Candida albicans RPL44 (Large ribosomal subunit protein eL42)

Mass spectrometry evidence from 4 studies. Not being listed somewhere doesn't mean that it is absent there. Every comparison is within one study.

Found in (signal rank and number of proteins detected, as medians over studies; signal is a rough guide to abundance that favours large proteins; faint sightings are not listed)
cultured cells  no. 300 of 3600 (3 studies, 120 to 1200)
bone marrow-derived macrophages (Mus musculus with Candida albicans)  no. 1500 of 9300 (1 study)

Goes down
Candida albicans SC5314 cells; Lee medium vs YNB minimal medium: 2.4× (n=4)
Candida albicans cells; 60 min copper stress vs before copper, wild type: 2.1× (n=2)